**Homo sapiens SAMSN1 – SAM domain-containing protein SAMSN-1**

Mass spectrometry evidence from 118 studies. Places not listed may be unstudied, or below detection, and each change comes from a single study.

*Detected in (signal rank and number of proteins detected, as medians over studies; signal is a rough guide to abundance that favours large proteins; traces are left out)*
- KBM-7 cells: #360 of 7500 (1 study)
- mature monocyte-derived dendritic cells: #310 of 3800 (1 study)
- monocyte-derived mature dendritic cells: #370 of 3900 (1 study)
- mature monocyte-derived dendritic cells (Homo sapiens with human herpesvirus 1): #360 of 3800 (1 study)
- monocyte-derived mature dendritic cells (Homo sapiens with Human alphaherpesvirus 1): #450 of 3900 (1 study)
- mature monocyte-derived dendritic cells (Homo sapiens with human herpesvirus 2): #480 of 3800 (1 study)
- monocyte-derived mature dendritic cells (Homo sapiens with Human alphaherpesvirus 2): #500 of 3900 (1 study)
- MEG-01 cells: #700 of 7300 (2 studies, 420 to 970)
- KG-1a cells: #680 of 6000 (1 study)
- HEL92.1.7 cells: #730 of 5800 (1 study)
- SET-2 cells: #810 of 5900 (1 study)
- K562 cells: #850 of 5900 (24 studies, middle half 570 to 1100)
- KG-1 cells: #940 of 6000 (1 study)
- LP-1 cells: #1200 of 8100 (1 study)
- monocyte-derived macrophages: #1100 of 5700 (3 studies, 1000 to 1900)
- UT-7 cells: #1200 of 5900 (1 study)
- iPSC-derived macrophages: #1400 of 7200 (2 studies, 1100 to 1700)
- EOL-1 cells: #1300 of 5900 (1 study)
- HMy2.C1R cells: #1600 of 7700 (1 study)
- QH cells: #1100 of 3500 (1 study)
- HEL cells: #1400 of 5500 (1 study)
- pleura: #1400 of 5500 (1 study)
- Kasumi-1 cells: #1200 of 4500 (3 studies, 430 to 1400)
- H460 cells: #1600 of 6500 (1 study)
- memory T cells: #2000 of 5500 (1 study)
- activated CD4+ T cells: #1600 of 3400 (1 study)
- induced regulatory T cells: #1600 of 3500 (1 study)
- T cells: #1800 of 4400 (5 studies, 1800 to 2200)
- acute myeloid leukemia cells: #1800 of 4300 (1 study)
- monocytes: #1600 of 3000 (3 studies, 760 to 1800)
- low-density neutrophils: #1700 of 3200 (1 study)
- SKM-1 cells: #2300 of 6000 (1 study)
- MOLM-13 cells: #2300 of 5800 (3 studies, 720 to 5200)
- MUTZ-3 cells: #1900 of 4200 (1 study)
- neutrophils: #1900 of 4000 (2 studies, 1700 to 2100)
- iPSC-derived microglia: #2500 of 6700 (2 studies, 2300 to 2700)
- skin-derived mast cells: #2000 of 4100 (1 study)
- leukemic stem/progenitor cells: #2800 of 7800 (1 study)
- microglia: #2800 of 7200 (1 study)
- bone marrow plasma cells: #2600 of 5900 (1 study)
- SUM159PT cells: #2900 of 7200 (1 study)
- blood neutrophils: #2200 of 4100 (5 studies, 1900 to 2900)
- ME-1 cells: #2600 of 5800 (1 study)
- NB4 cells: #2400 of 4900 (2 studies, 1200 to 3600)
- monocytes (Homo sapiens with Zika virus): #1800 of 2800 (1 study)
- MM6 cells: #2800 of 5900 (1 study)
- naive T cells: #2700 of 5400 (1 study)
- CD8+ T cells: #2000 of 2900 (1 study)
- vertebra: #2800 of 5700 (1 study)
- Mono-Mac-6 cells: #2900 of 6000 (1 study)
- intermediate monocytes: #2400 of 4100 (1 study)
- colon: #2600 of 4800 (1 study)
- HL-60 cells: #2500 of 4500 (2 studies, 2300 to 2800)
- hematopoietic stem cells: #2200 of 3500 (1 study)
- macrophages: #2400 of 3900 (1 study)
- OCI-AML5 cells: #2900 of 5900 (1 study)
- peripheral blood leukocytes: #2500 of 4100 (1 study)
- SeAx cells: #2300 of 3500 (1 study)
- T-ALL cells: #3500 of 7500 (1 study)
- AML cells: #2900 of 5200 (2 studies, 2300 to 3500)
- T2 cells: #2800 of 4700 (1 study)
- peripheral blood mononuclear cells: #3400 of 6600 (1 study)
- CD4+CCR6+ T cells: #2900 of 5000 (1 study)
- mobilized peripheral blood CD34+ cells: #3800 of 8300 (1 study)
- OPM-2 cells: #3900 of 8100 (1 study)
- pelvis: #3300 of 5400 (1 study)
- vertebra bone marrow: #3500 of 5400 (1 study)
- PL-21 cells: #3700 of 5700 (1 study)
- lentoid bodies: #4600 of 8700 (1 study)
- T-REx-293 cells: #4700 of 8900 (1 study)
- PLB-985 cells: #3800 of 5900 (1 study)
- peripheral blood leukemia cells: #3800 of 5800 (1 study)
- U937 cells: #4200 of 6800 (2 studies)
- JeKo-1 cells: #3800 of 5500 (1 study)
- THP-1 macrophages: #3900 of 5500 (1 study)
- JJN-3 cells: #4800 of 8400 (1 study)
- OCI-AML2 cells: #4100 of 6100 (1 study)
- Jurkat cells: #4800 of 7700 (3 studies, 3800 to 5700)
- lymphoma cell lines: #5500 of 9100 (1 study)

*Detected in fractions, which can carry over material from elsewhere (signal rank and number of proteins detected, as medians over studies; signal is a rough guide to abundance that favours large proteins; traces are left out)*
- MDS-L cells, nucleus: #170 of 2400 (1 study)
- MEG-01 cells, secretome: #500 of 2300 (1 study)
- K562 cells, NP-40-soluble fraction: #1300 of 5400 (1 study)

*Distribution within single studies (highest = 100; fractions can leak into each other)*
- haematopoietic and lymphoid cancer cell lines 100, biliary tract cancer cell lines 21, upper aerodigestive tract cancer cell lines 19, prostate cancer cell lines 17, down to pleura cancer cell lines 8
- KG-1a cells 100, HEL92.1.7 cells 98, SET-2 cells 86, KG-1 cells 69, down to RS4;11 cells 1
- PEER cells 100, COG-LL-394h cells 97, CCRF-HSB-2 cells 80, BE-13 cells 68, down to MHH-CALL-3 cells 7
- K562 cells 100, Jurkat cells 5
- K562 cells 100, Jurkat cells 1, HepG2 cells 1, GAMG cells 1, down to A549 cells 1
- K562 cells 100, NOMO-1 cells 24, MOLM-16 cells 22

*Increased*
- TGS1 knockdown vs control shRNA [human acute myeloid leukaemia cells]: quantified only in TGS1 knockdown (n=3)
- 7 h after BCR stimulation vs before stimulation [primary chronic lymphocytic leukemia B cells from peripheral blood of patients, cultured ex vivo]: 8.2-fold (n=6)
- 12 h after BCR stimulation vs before stimulation [primary chronic lymphocytic leukemia B cells from peripheral blood of patients, cultured ex vivo]: 7.4-fold (n=6)
- 24 h after BCR stimulation vs before stimulation [primary chronic lymphocytic leukemia B cells from peripheral blood of patients, cultured ex vivo]: 9.1-fold (n=6)
- 48 h after BCR stimulation vs before stimulation [primary chronic lymphocytic leukemia B cells from peripheral blood of patients, cultured ex vivo]: 8.4-fold (n=6)
- 96 h after BCR stimulation vs before stimulation [primary chronic lymphocytic leukemia B cells from peripheral blood of patients, cultured ex vivo]: 11-fold (n=6)
- 14 days on 2D polystyrene vs day 0 [CD34-positive hematopoietic stem cells from mobilized peripheral blood of healthy donors, expanded in vitro]: 1.7-fold (n=4)
- 14 days on 3D PDMS scaffolds vs day 0 [CD34-positive hematopoietic stem cells from mobilized peripheral blood of healthy donors, expanded in vitro]: 1.9-fold (n=4)
- sodium butyrate (0.5 mM, 5 days) vs undifferentiated [human HL-60 clone 15 cells]: 1.6-fold (n=4)
- sodium butyrate plus IL-5 (5 days) vs undifferentiated [human HL-60 clone 15 cells]: 3.1-fold (n=4)
- IL-5 added to sodium butyrate vs sodium butyrate alone [human HL-60 clone 15 cells]: 1.8-fold (n=4)
- live pathobiont cocktail (24 h) vs no treatment [preterm infant-derived intestinal epithelial organoid monolayers]: quantified only in live pathobionts (n=3)
- IFNγ plus LPS (48 h) vs untreated [macrophages differentiated from human induced pluripotent stem cells]: 7.8-fold (n=3)
- IFNγ plus LPS vs IL-4 (48 h) [macrophages differentiated from human induced pluripotent stem cells]: 4.9-fold (n=3)
- LPS (6 h) vs unstimulated [human iPSC-derived macrophages (KOLF2 line) differentiated in culture]: 2-fold (n=3)
- LPS (100 ng/ml, 24 h) vs untreated [human iPSC-derived microglia from healthy control lines]: 3.1-fold (n=2, technical repeats)
- CTL019 CAR-T cells (3 days) vs no CAR-T cells, non-targeting control [human JeKo-1 mantle cell lymphoma cells with CRISPR activation]: 1.8-fold (n=3)
- RUNX1 depletion vs control [RNA-crosslinked protein interphase (OOPS) from human KU812 cells]: 2.3-fold (n=3)
- autoimmune hepatitis vs metabolic dysfunction-associated steatotic liver disease [liver tissue of adults]: 2-fold (n=15)
- transformed M1B26 cells vs MCF10A cells [FACS-sorted green-labelled human M1B26 cells (transformed MCF10A derivative) vs FACS-sorted red-labelled human MCF10A breast epithelial cells]: quantified only in M1B26 alone (n=5)
- stimulation (anti-CD3/CD28, IL-12, IL-18, 18 h) vs IL-2 only [IL-2 expanded human MAIT cells isolated from blood and cultured]: 3.5-fold (n=4)
- M1 polarization (LPS + IFN-gamma) vs M2 polarization (IL-4 + IL-13) [in vitro polarized macrophages derived from blood monocytes of healthy donors]: 2.4-fold (n=3)
- triciribine (24 h) vs DMSO (24 h) [human P12-ICHIKAWA T-cell acute lymphoblastic leukemia cells]: 1.3-fold (n=4)

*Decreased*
- EBV infection (2 days) vs uninfected [primary B cells isolated from human peripheral blood and cultured]: 1.4-fold (n=3)
- EBV infection (4 days) vs uninfected [primary B cells isolated from human peripheral blood and cultured]: 2.4-fold (n=3)
- EBV infection (7 days) vs uninfected [primary B cells isolated from human peripheral blood and cultured]: 2.2-fold (n=3)
- EBV infection (14 days) vs uninfected [primary B cells isolated from human peripheral blood and cultured]: 1.9-fold (n=3)
- EBV infection (28 days) vs uninfected [primary B cells isolated from human peripheral blood and cultured]: 1.5-fold (n=3)
- polychromatophilic stage vs late basophilic stage [FACS-sorted erythroid cells from in vitro differentiation of human CD34+ hematopoietic stem and progenitor cells]: 6.4-fold (n=4)
- imatinib-resistant ImR vs parental K562, both drug-free [human K562 chronic myeloid leukemia cells and their imatinib-resistant derivative ImR]: 1.6-fold (n=4)
- LIN28A shRNA knockdown vs scrambled shRNA [human imatinib-resistant ImR K562 cells transduced with shRNA]: 1.4-fold (n=3)
- LIN28A overexpression vs empty vector [human K562 cells stably transduced with a lentiviral vector]: 1.3-fold (n=3)
- M1 macrophages vs monocytes [monocyte-derived myeloid cells from healthy human blood donors vs monocytes from healthy human blood donors]: 2.3-fold (n=3)
- M2c (M-CSF, then IL-10) vs M1 (GM-CSF, then LPS and IFN-γ) [primary human monocyte-derived macrophages differentiated in vitro from blood CD14+ monocytes]: 5.9-fold (n=4)
- CAF-induced MDSC vs immature dendritic cells [monocyte-derived myeloid cells from healthy human blood donors]: 9.5-fold (n=3)
- DOT1L inhibitor plus EZH2 inhibitor vs DMSO [human OCI-Ly8 diffuse large B cell lymphoma cells]: 1.9-fold (n=4)

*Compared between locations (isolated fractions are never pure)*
- nucleus vs cytosol, resting cells [Homo sapiens CD4+ T cells]: 3.1-fold lower (n=3)
- membrane/organelle fraction vs cytosol, resting cells [Homo sapiens CD4+ T cells]: 2.1-fold lower (n=3)

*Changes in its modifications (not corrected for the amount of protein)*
- K68 acetylation (Q9NSI8): KANSL2 knockout vs wild type [human JJN3 multiple myeloma cells]: 1.7-fold lower (n=4)
- S161 phosphorylation (Q9NSI8): overnight delay vs direct processing, both snap-frozen [mononuclear cells from acute myeloid leukemia patient blood, snap-frozen]: quantified only in overnight, snap-frozen (n=2)
- S23 phosphorylation (Q9NSI8): SCF (8 min) vs untreated [human skin-derived mast cells cultured from skin]: 2.1-fold lower (n=3)
- S34 phosphorylation (Q9NSI8): 30 min anti-IgM stimulation vs unstimulated, both with DMSO solvent [human BL-2 Burkitt lymphoma cells]: 1.6-fold higher (n=2)
- S74 phosphorylation (Q9NSI8): 30 min anti-IgM stimulation vs unstimulated, both with DMSO solvent [human BL-2 Burkitt lymphoma cells]: 2.1-fold higher (n=2)
- S74 phosphorylation (Q9NSI8): SCF (8 min) vs untreated [human skin-derived mast cells cultured from skin]: 3.2-fold higher (n=3)
- S74 phosphorylation (Q9NSI8): SCF (30 min) vs untreated [human skin-derived mast cells cultured from skin]: 2.6-fold higher (n=3)
- S74 phosphorylation (Q9NSI8): SCF (8 min) vs untreated [human skin-derived mast cells cultured from foreskin tissue]: 3.2-fold higher (n=3)
- S74 phosphorylation (Q9NSI8): SCF (30 min) vs untreated [human skin-derived mast cells cultured from foreskin tissue]: 2.6-fold higher (n=3)
- S90 phosphorylation (Q9NSI8): activation for 15 min vs unstimulated [human Jurkat T cells]: 2.3-fold higher (n=3)
- S90 phosphorylation (Q9NSI8): activation for 6 h vs unstimulated [human Jurkat T cells]: 2.3-fold higher (n=3)
- S90 phosphorylation (Q9NSI8): activation for 18 h vs unstimulated [human Jurkat T cells]: 3.8-fold higher (n=3)
- S90 phosphorylation (Q9NSI8): SCF (8 min) vs untreated [human skin-derived mast cells cultured from skin]: 3.3-fold higher (n=3)
- S90 phosphorylation (Q9NSI8): SCF (30 min) vs untreated [human skin-derived mast cells cultured from skin]: 2.5-fold higher (n=3)
- S90 phosphorylation (Q9NSI8): SCF (8 min) vs untreated [human skin-derived mast cells cultured from foreskin tissue]: 3.3-fold higher (n=3)
- S90 phosphorylation (Q9NSI8): SCF (30 min) vs untreated [human skin-derived mast cells cultured from foreskin tissue]: 2.5-fold higher (n=3)
- Y104 phosphotyrosine (Q9NSI8): BTK L528W vs wild-type BTK, both DMSO-treated [human TMD8 lymphoma cells expressing BTK]: 2.6-fold higher (n=2)
- Y160 phosphotyrosine (Q9NSI8): BTK L528W vs wild-type BTK, both DMSO-treated [human TMD8 lymphoma cells expressing BTK]: 2.7-fold higher (n=2)